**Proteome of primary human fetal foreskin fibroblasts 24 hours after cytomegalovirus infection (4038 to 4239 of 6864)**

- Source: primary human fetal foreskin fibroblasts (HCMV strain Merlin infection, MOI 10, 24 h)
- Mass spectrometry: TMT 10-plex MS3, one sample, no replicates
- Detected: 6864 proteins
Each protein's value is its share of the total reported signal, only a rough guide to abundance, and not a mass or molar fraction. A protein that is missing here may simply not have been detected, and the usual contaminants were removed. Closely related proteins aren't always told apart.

| Rank | Symbol | Protein id | Name | Matched species | Amount (ppm) |
| --- | --- | --- | --- | --- | --- |
| 4038 | DOCK11 | Q5JSL3 | Dedicator of cytokinesis protein 11 | Homo sapiens | 47 |
| 4039 | H2AC18 | Q6FI13 | Histone H2A type 2-A | Homo sapiens | 46 |
| 4040 | MAFG | O15525 | Transcription factor MafG | Homo sapiens | 46 |
| 4041 | CDK5 | Q00535 | Cyclin-dependent kinase 5 | Homo sapiens | 46 |
| 4042 | TXNDC9 | O14530 | Thioredoxin domain-containing protein 9 | Homo sapiens | 46 |
| 4043 | UBE2J1 | Q9Y385 | Ubiquitin-conjugating enzyme E2 J1 | Homo sapiens | 46 |
| 4044 | US11 | Q6SVZ5 | Membrane glycoprotein US11 | Human cytomegalovirus | 46 |
| 4045 | SH3GL1 | Q99961 | Endophilin-A2 | Homo sapiens | 46 |
| 4046 | POT1 | Q9NUX5 | Protection of telomeres protein 1 | Homo sapiens | 46 |
| 4047 | PANK4 | Q9NVE7 | 4'-phosphopantetheine phosphatase | Homo sapiens | 46 |
| 4048 | EFEMP1 | Q12805 | EGF-containing fibulin-like extracellular matrix protein 1 | Homo sapiens | 46 |
| 4049 | SMIM20 | Q8N5G0 | Small integral membrane protein 20 | Homo sapiens | 46 |
| 4050 | TSC1 | Q92574 | Hamartin | Homo sapiens | 46 |
| 4051 | EZH2 | Q15910 | Histone-lysine N-methyltransferase EZH2 | Homo sapiens | 46 |
| 4052 | Q6ZSR9 | Q6ZSR9 | Uncharacterized protein FLJ45252 | Homo sapiens | 46 |
| 4053 | FHIP2A | Q5W0V3 | FHF complex subunit HOOK interacting protein 2A | Homo sapiens | 46 |
| 4054 | CHD5 | Q8TDI0 | Chromodomain-helicase-DNA-binding protein 5 | Homo sapiens | 46 |
| 4055 | MICAL3 | Q7RTP6 | [F-actin]-monooxygenase MICAL3 | Homo sapiens | 46 |
| 4056 | TLE4 | Q04727 | Transducin-like enhancer protein 4 | Homo sapiens | 46 |
| 4057 | BST1 | Q10588 | ADP-ribosyl cyclase/cyclic ADP-ribose hydrolase 2 | Homo sapiens | 46 |
| 4058 | FZR1 | Q9UM11 | Fizzy-related protein homolog | Homo sapiens | 46 |
| 4059 | POMP | Q9Y244 | Proteasome maturation protein | Homo sapiens | 46 |
| 4060 | PDK2 | Q15119 | [Pyruvate dehydrogenase (acetyl-transferring)] kinase isozyme 2, mitochondrial | Homo sapiens | 46 |
| 4061 | YJU2 | Q9BW85 | Splicing factor YJU2 | Homo sapiens | 46 |
| 4062 | GPHN | Q9NQX3 | Gephyrin | Homo sapiens | 46 |
| 4063 | ATXN10 | Q9UBB4 | Ataxin-10 | Homo sapiens | 46 |
| 4064 | RTCA | O00442 | RNA 3'-terminal phosphate cyclase | Homo sapiens | 46 |
| 4065 | RSBN1 | Q5VWQ0 | Lysine-specific demethylase 9 | Homo sapiens | 46 |
| 4066 | PTPRG | P23470 | Receptor-type tyrosine-protein phosphatase gamma | Homo sapiens | 46 |
| 4067 | CHMP5 | Q9NZZ3 | Charged multivesicular body protein 5 | Homo sapiens | 46 |
| 4068 | APIP | Q96GX9 | Methylthioribulose-1-phosphate dehydratase | Homo sapiens | 46 |
| 4069 | LPIN1 | Q14693 | Phosphatidate phosphatase LPIN1 | Homo sapiens | 46 |
| 4070 | TOM1L2 | Q6ZVM7 | TOM1-like protein 2 | Homo sapiens | 46 |
| 4071 | YIPF5 | Q969M3 | Protein YIPF5 | Homo sapiens | 46 |
| 4072 | UL78 | F5HET1 | Protein UL78 | Human cytomegalovirus | 46 |
| 4073 | GRIPAP1 | Q4V328 | GRIP1-associated protein 1 | Homo sapiens | 46 |
| 4074 | CD63 | P08962 | CD63 antigen | Homo sapiens | 46 |
| 4075 | SLC30A5 | Q8TAD4 | Proton-coupled zinc antiporter SLC30A5 | Homo sapiens | 46 |
| 4076 | PIN1 | Q13526 | Peptidyl-prolyl cis-trans isomerase NIMA-interacting 1 | Homo sapiens | 46 |
| 4077 | RASSF1 | Q9NS23 | Ras association domain-containing protein 1 | Homo sapiens | 46 |
| 4078 | KIF5A | Q12840 | Kinesin heavy chain isoform 5A | Homo sapiens | 46 |
| 4079 | MRPL50 | Q8N5N7 | Large ribosomal subunit protein mL50 | Homo sapiens | 45 |
| 4080 | GNB1 | P62873 | Guanine nucleotide-binding protein G(I)/G(S)/G(T) subunit beta-1 | Homo sapiens | 45 |
| 4081 | MAGT1 | Q9H0U3 | Dolichyl-diphosphooligosaccharide--protein glycosyltransferase subunit MAGT1 | Homo sapiens | 45 |
| 4082 | HDGFL3 | Q9Y3E1 | Hepatoma-derived growth factor-related protein 3 | Homo sapiens | 45 |
| 4083 | PHC3 | Q8NDX5 | Polyhomeotic-like protein 3 | Homo sapiens | 45 |
| 4084 | PRPS1 | P60891 | Ribose-phosphate pyrophosphokinase 1 | Homo sapiens | 45 |
| 4085 | CAAP1 | Q9H8G2 | Caspase activity and apoptosis inhibitor 1 | Homo sapiens | 45 |
| 4086 | HMGN5 | P82970 | High mobility group nucleosome-binding domain-containing protein 5 | Homo sapiens | 45 |
| 4087 | SCLY | Q96I15 | Selenocysteine lyase | Homo sapiens | 45 |
| 4088 | SUMF1 | Q8NBK3 | Formylglycine-generating enzyme | Homo sapiens | 45 |
| 4089 | RBBP4 | Q09028 | Histone-binding protein RBBP4 | Homo sapiens | 45 |
| 4090 | VTA1 | Q9NP79 | Vacuolar protein sorting-associated protein VTA1 homolog | Homo sapiens | 45 |
| 4091 | US6 | Q6SW00 | Unique short US6 glycoprotein | Human cytomegalovirus | 45 |
| 4092 | DRG2 | P55039 | Developmentally-regulated GTP-binding protein 2 | Homo sapiens | 45 |
| 4093 | SECISBP2L | Q93073 | Selenocysteine insertion sequence-binding protein 2-like | Homo sapiens | 45 |
| 4094 | PRKCE | Q02156 | Protein kinase C epsilon type | Homo sapiens | 45 |
| 4095 | KIAA1671 | Q9BY89 | Uncharacterized protein KIAA1671 | Homo sapiens | 45 |
| 4096 | NARF | Q9UHQ1 | Nuclear prelamin A recognition factor | Homo sapiens | 45 |
| 4097 | ST13 | P50502 | Hsc70-interacting protein | Homo sapiens | 45 |
| 4098 | EHBP1L1 | Q8N3D4 | EH domain-binding protein 1-like protein 1 | Homo sapiens | 45 |
| 4099 | WDR44 | Q5JSH3 | WD repeat-containing protein 44 | Homo sapiens | 45 |
| 4100 | TBC1D10B | Q4KMP7 | TBC1 domain family member 10B | Homo sapiens | 45 |
| 4101 | PTAR1 | Q7Z6K3 | Protein prenyltransferase alpha subunit repeat-containing protein 1 | Homo sapiens | 45 |
| 4102 | ALAD | P13716 | Delta-aminolevulinic acid dehydratase | Homo sapiens | 45 |
| 4103 | TIMM22 | Q9Y584 | Mitochondrial import inner membrane translocase subunit Tim22 | Homo sapiens | 45 |
| 4104 | ATF2 | P15336 | Cyclic AMP-dependent transcription factor ATF-2 | Homo sapiens | 45 |
| 4105 | L3HYPDH | Q96EM0 | Trans-3-hydroxy-L-proline dehydratase | Homo sapiens | 45 |
| 4106 | EXOSC6 | Q5RKV6 | Exosome complex component MTR3 | Homo sapiens | 45 |
| 4107 | PFN2 | P35080 | Profilin-2 | Homo sapiens | 45 |
| 4108 | TRAPPC10 | P48553 | Trafficking protein particle complex subunit 10 | Homo sapiens | 45 |
| 4109 | CLMP | Q9H6B4 | CXADR-like membrane protein | Homo sapiens | 45 |
| 4110 | MCTS1 | Q9ULC4 | Malignant T-cell-amplified sequence 1 | Homo sapiens | 45 |
| 4111 | ZNF609 | O15014 | Zinc finger protein 609 | Homo sapiens | 45 |
| 4112 | MICAL1 | Q8TDZ2 | [F-actin]-monooxygenase MICAL1 | Homo sapiens | 45 |
| 4113 | NECAP2 | Q9NVZ3 | Adaptin ear-binding coat-associated protein 2 | Homo sapiens | 45 |
| 4114 | TP53 | P04637 | Cellular tumor antigen p53 | Homo sapiens | 45 |
| 4115 | PIP4P1 | Q86T03 | Type 1 phosphatidylinositol 4,5-bisphosphate 4-phosphatase | Homo sapiens | 45 |
| 4116 | TINAGL1 | Q9GZM7 | Tubulointerstitial nephritis antigen-like | Homo sapiens | 45 |
| 4117 | STAT5A | P42229 | Signal transducer and activator of transcription 5A | Homo sapiens | 45 |
| 4118 | NACC1 | Q96RE7 | Nucleus accumbens-associated protein 1 | Homo sapiens | 45 |
| 4119 | KMT2C | Q8NEZ4 | Histone-lysine N-methyltransferase 2C | Homo sapiens | 45 |
| 4120 | TYK2 | P29597 | Non-receptor tyrosine-protein kinase TYK2 | Homo sapiens | 44 |
| 4121 | NCK2 | O43639 | Cytoplasmic protein NCK2 | Homo sapiens | 44 |
| 4122 | GALNT10 | Q86SR1 | Polypeptide N-acetylgalactosaminyltransferase 10 | Homo sapiens | 44 |
| 4123 | OSBPL11 | Q9BXB4 | Oxysterol-binding protein-related protein 11 | Homo sapiens | 44 |
| 4124 | GALNT4 | Q8N4A0 | Polypeptide N-acetylgalactosaminyltransferase 4 | Homo sapiens | 44 |
| 4125 | TDRD3 | Q9H7E2 | Tudor domain-containing protein 3 | Homo sapiens | 44 |
| 4126 | USP53 | Q70EK8 | Ubiquitin carboxyl-terminal hydrolase 53 | Homo sapiens | 44 |
| 4127 | HSCB | Q8IWL3 | Iron-sulfur cluster co-chaperone protein HscB | Homo sapiens | 44 |
| 4128 | RUNX2 | Q13950 | Runt-related transcription factor 2 | Homo sapiens | 44 |
| 4129 | QTRT2 | Q9H974 | Queuine tRNA-ribosyltransferase accessory subunit 2 | Homo sapiens | 44 |
| 4130 | DLGAP4 | Q9Y2H0 | Disks large-associated protein 4 | Homo sapiens | 44 |
| 4131 | CCDC174 | Q6PII3 | Coiled-coil domain-containing protein 174 | Homo sapiens | 44 |
| 4132 | SMPDL3A | Q92484 | Cyclic GMP-AMP phosphodiesterase SMPDL3A | Homo sapiens | 44 |
| 4133 | AATF | Q9NY61 | Protein AATF | Homo sapiens | 44 |
| 4134 | SUOX | P51687 | Sulfite oxidase, mitochondrial | Homo sapiens | 44 |
| 4135 | ADIRF | Q15847 | Adipogenesis regulatory factor | Homo sapiens | 44 |
| 4136 | CSK | P41240 | Tyrosine-protein kinase CSK | Homo sapiens | 44 |
| 4137 | PUDP | Q08623 | Pseudouridine-5'-phosphatase | Homo sapiens | 44 |
| 4138 | HAGH | Q16775 | Hydroxyacylglutathione hydrolase, mitochondrial | Homo sapiens | 44 |
| 4139 | CRYAB | P02511 | Alpha-crystallin B chain | Homo sapiens | 44 |
| 4140 | STAT2 | P52630 | Signal transducer and activator of transcription 2 | Homo sapiens | 44 |
| 4141 | ATP1B1 | P05026 | Sodium/potassium-transporting ATPase subunit beta-1 | Homo sapiens | 44 |
| 4142 | RFC3 | P40938 | Replication factor C subunit 3 | Homo sapiens | 44 |
| 4143 | GMDS | O60547 | GDP-mannose 4,6 dehydratase | Homo sapiens | 44 |
| 4144 | MTMR1 | Q13613 | Phosphatidylinositol-3-phosphate phosphatase MTMR1 | Homo sapiens | 44 |
| 4145 | ANTXR1 | Q9H6X2 | Anthrax toxin receptor 1 | Homo sapiens | 44 |
| 4146 | RAB9A | P51151 | Ras-related protein Rab-9A | Homo sapiens | 44 |
| 4147 | AP4B1 | Q9Y6B7 | AP-4 complex subunit beta-1 | Homo sapiens | 44 |
| 4148 | MBTPS1 | Q14703 | Membrane-bound transcription factor site-1 protease | Homo sapiens | 44 |
| 4149 | UBXN7 | O94888 | UBX domain-containing protein 7 | Homo sapiens | 44 |
| 4150 | TELO2 | Q9Y4R8 | Telomere length regulation protein TEL2 homolog | Homo sapiens | 44 |
| 4151 | RAP1GDS1 | P52306 | Rap1 GTPase-GDP dissociation stimulator 1 | Homo sapiens | 44 |
| 4152 | GRAMD2B | Q96HH9 | GRAM domain-containing protein 2B | Homo sapiens | 44 |
| 4153 | KIF18A | Q8NI77 | Kinesin-like protein KIF18A | Homo sapiens | 44 |
| 4154 | SLC20A1 | Q8WUM9 | Sodium-dependent phosphate transporter 1 | Homo sapiens | 44 |
| 4155 | MVK | Q03426 | Mevalonate kinase | Homo sapiens | 44 |
| 4156 | KPNA4 | O00629 | Importin subunit alpha-3 | Homo sapiens | 44 |
| 4157 | MANBAL | Q9NQG1 | Protein MANBAL | Homo sapiens | 44 |
| 4158 | DNPEP | Q9ULA0 | Aspartyl aminopeptidase | Homo sapiens | 44 |
| 4159 | INTS14 | Q96SY0 | Integrator complex subunit 14 | Homo sapiens | 44 |
| 4160 | USP28 | Q96RU2 | Ubiquitin carboxyl-terminal hydrolase 28 | Homo sapiens | 44 |
| 4161 | ZNF281 | Q9Y2X9 | Zinc finger protein 281 | Homo sapiens | 44 |
| 4162 | FXN | Q16595 | Frataxin, mitochondrial | Homo sapiens | 44 |
| 4163 | POU2F1 | P14859 | POU domain, class 2, transcription factor 1 | Homo sapiens | 44 |
| 4164 | FAM111B | Q6SJ93 | Serine protease FAM111B | Homo sapiens | 44 |
| 4165 | PIP4K2A | P48426 | Phosphatidylinositol 5-phosphate 4-kinase type-2 alpha | Homo sapiens | 43 |
| 4166 | TTC27 | Q6P3X3 | Tetratricopeptide repeat protein 27 | Homo sapiens | 43 |
| 4167 | GEMIN6 | Q8WXD5 | Gem-associated protein 6 | Homo sapiens | 43 |
| 4168 | TAF7 | Q15545 | Transcription initiation factor TFIID subunit 7 | Homo sapiens | 43 |
| 4169 | PLGRKT | Q9HBL7 | Plasminogen receptor (KT) | Homo sapiens | 43 |
| 4170 | SCAMP4 | Q969E2 | Secretory carrier-associated membrane protein 4 | Homo sapiens | 43 |
| 4171 | TRAPPC5 | Q8IUR0 | Trafficking protein particle complex subunit 5 | Homo sapiens | 43 |
| 4172 | TP53RK | Q96S44 | EKC/KEOPS complex subunit TP53RK | Homo sapiens | 43 |
| 4173 | MIS18BP1 | Q6P0N0 | Mis18-binding protein 1 | Homo sapiens | 43 |
| 4174 | IKBKB | O14920 | Inhibitor of nuclear factor kappa-B kinase subunit beta | Homo sapiens | 43 |
| 4175 | EFCAB14 | O75071 | EF-hand calcium-binding domain-containing protein 14 | Homo sapiens | 43 |
| 4176 | P4HTM | Q9NXG6 | Transmembrane prolyl 4-hydroxylase | Homo sapiens | 43 |
| 4177 | HTT | P42858 | Huntingtin | Homo sapiens | 43 |
| 4178 | GABARAPL2 | P60520 | Gamma-aminobutyric acid receptor-associated protein-like 2 | Homo sapiens | 43 |
| 4179 | RPS6KA3 | P51812 | Ribosomal protein S6 kinase alpha-3 | Homo sapiens | 43 |
| 4180 | PRXL2A | Q9BRX8 | Peroxiredoxin-like 2A | Homo sapiens | 43 |
| 4181 | UIMC1 | Q96RL1 | BRCA1-A complex subunit RAP80 | Homo sapiens | 43 |
| 4182 | TTC39C | Q8N584 | Tetratricopeptide repeat protein 39C | Homo sapiens | 43 |
| 4183 | HMCES | Q96FZ2 | Abasic site processing protein HMCES | Homo sapiens | 43 |
| 4184 | NDC1 | Q9BTX1 | Nucleoporin NDC1 | Homo sapiens | 43 |
| 4185 | PPP3CA | Q08209 | Protein phosphatase 3 catalytic subunit alpha | Homo sapiens | 43 |
| 4186 | WRN | Q14191 | Bifunctional 3'-5' exonuclease/ATP-dependent helicase WRN | Homo sapiens | 43 |
| 4187 | EPS8L2 | Q9H6S3 | Epidermal growth factor receptor kinase substrate 8-like protein 2 | Homo sapiens | 43 |
| 4188 | THAP12 | O43422 | 52 kDa repressor of the inhibitor of the protein kinase | Homo sapiens | 43 |
| 4189 | ARHGAP10 | A1A4S6 | Rho GTPase-activating protein 10 | Homo sapiens | 43 |
| 4190 | SP3 | Q02447 | Transcription factor Sp3 | Homo sapiens | 43 |
| 4191 | TRABD | Q9H4I3 | TraB domain-containing protein | Homo sapiens | 43 |
| 4192 | ABRAXAS2 | Q15018 | BRISC complex subunit Abraxas 2 | Homo sapiens | 43 |
| 4193 | MTCL2 | O94964 | Microtubule cross-linking factor 2 | Homo sapiens | 43 |
| 4194 | RPP40 | O75818 | Ribonuclease P protein subunit p40 | Homo sapiens | 43 |
| 4195 | CHMP2B | Q9UQN3 | Charged multivesicular body protein 2b | Homo sapiens | 43 |
| 4196 | CETN2 | P41208 | Centrin-2 | Homo sapiens | 43 |
| 4197 | VAMP7 | P51809 | Vesicle-associated membrane protein 7 | Homo sapiens | 43 |
| 4198 | NUTF2 | P61970 | Nuclear transport factor 2 | Homo sapiens | 43 |
| 4199 | SPATA20 | Q8TB22 | Spermatogenesis-associated protein 20 | Homo sapiens | 43 |
| 4200 | RALGAPA2 | Q2PPJ7 | Ral GTPase-activating protein subunit alpha-2 | Homo sapiens | 43 |
| 4201 | DCAF6 | Q58WW2 | DDB1- and CUL4-associated factor 6 | Homo sapiens | 43 |
| 4202 | ABCA1 | O95477 | Phospholipid-transporting ATPase ABCA1 | Homo sapiens | 43 |
| 4203 | SMCR8 | Q8TEV9 | Guanine nucleotide exchange protein SMCR8 | Homo sapiens | 43 |
| 4204 | RAB11FIP1 | Q6WKZ4 | Rab11 family-interacting protein 1 | Homo sapiens | 43 |
| 4205 | ERI1 | Q8IV48 | 3'-5' exoribonuclease 1 | Homo sapiens | 43 |
| 4206 | CYRIB | Q9NUQ9 | CYFIP-related Rac1 interactor B | Homo sapiens | 43 |
| 4207 | PHF8 | Q9UPP1 | Histone lysine demethylase PHF8 | Homo sapiens | 43 |
| 4208 | MAGI1 | Q96QZ7 | Membrane-associated guanylate kinase, WW and PDZ domain-containing protein 1 | Homo sapiens | 43 |
| 4209 | ATG16L1 | Q676U5 | Autophagy-related protein 16-1 | Homo sapiens | 43 |
| 4210 | EPN2 | O95208 | Epsin-2 | Homo sapiens | 43 |
| 4211 | CDK4 | P11802 | Cyclin-dependent kinase 4 | Homo sapiens | 43 |
| 4212 | ABHD17B | Q5VST6 | Alpha/beta hydrolase domain-containing protein 17B | Homo sapiens | 43 |
| 4213 | CMC4 | P56277 | Cx9C motif-containing protein 4 | Homo sapiens | 42 |
| 4214 | DOCK1 | Q14185 | Dedicator of cytokinesis protein 1 | Homo sapiens | 42 |
| 4215 | EXTL2 | Q9UBQ6 | Exostosin-like 2 | Homo sapiens | 42 |
| 4216 | NR4A3 | Q92570 | Nuclear receptor subfamily 4 group A member 3 | Homo sapiens | 42 |
| 4217 | FAM114A2 | Q9NRY5 | Protein FAM114A2 | Homo sapiens | 42 |
| 4218 | FBXL18 | Q96ME1 | F-box/LRR-repeat protein 18 | Homo sapiens | 42 |
| 4219 | MTFR2 | Q6P444 | Mitochondrial fission regulator 2 | Homo sapiens | 42 |
| 4220 | TRNAU1AP | Q9NX07 | tRNA selenocysteine 1-associated protein 1 | Homo sapiens | 42 |
| 4221 | UBN1 | Q9NPG3 | Ubinuclein-1 | Homo sapiens | 42 |
| 4222 | LSM8 | O95777 | U6 snRNA-associated Sm-like protein LSm8 | Homo sapiens | 42 |
| 4223 | CCDC90B | Q9GZT6 | Coiled-coil domain-containing protein 90B, mitochondrial | Homo sapiens | 42 |
| 4224 | FAR2 | Q96K12 | Fatty acyl-CoA reductase 2 | Homo sapiens | 42 |
| 4225 | TGFBR1 | P36897 | TGF-beta receptor type-1 | Homo sapiens | 42 |
| 4226 | DNAJB2 | P25686 | DnaJ homolog subfamily B member 2 | Homo sapiens | 42 |
| 4227 | CENPC | Q03188 | Centromere protein C | Homo sapiens | 42 |
| 4228 | MARF1 | Q9Y4F3 | Meiosis regulator and mRNA stability factor 1 | Homo sapiens | 42 |
| 4229 | PDCD4 | Q53EL6 | Programmed cell death protein 4 | Homo sapiens | 42 |
| 4230 | KBTBD2 | Q8IY47 | Kelch repeat and BTB domain-containing protein 2 | Homo sapiens | 42 |
| 4231 | DNAAF10 | Q96MX6 | Dynein axonemal assembly factor 10 | Homo sapiens | 42 |
| 4232 | DMAC2L | Q99766 | ATP synthase subunit s, mitochondrial | Homo sapiens | 42 |
| 4233 | TMCO1 | Q9UM00 | Calcium load-activated calcium channel | Homo sapiens | 42 |
| 4234 | ELP2 | Q6IA86 | Elongator complex protein 2 | Homo sapiens | 42 |
| 4235 | NOS1AP | O75052 | Carboxyl-terminal PDZ ligand of neuronal nitric oxide synthase protein | Homo sapiens | 42 |
| 4236 | TIMM9 | Q9Y5J7 | Mitochondrial import inner membrane translocase subunit Tim9 | Homo sapiens | 42 |
| 4237 | DNAAF5 | Q86Y56 | Dynein axonemal assembly factor 5 | Homo sapiens | 42 |
| 4238 | AKT2 | P31751 | RAC-beta serine/threonine-protein kinase | Homo sapiens | 42 |
| 4239 | BABAM1 | Q9NWV8 | BRISC and BRCA1-A complex member 1 | Homo sapiens | 42 |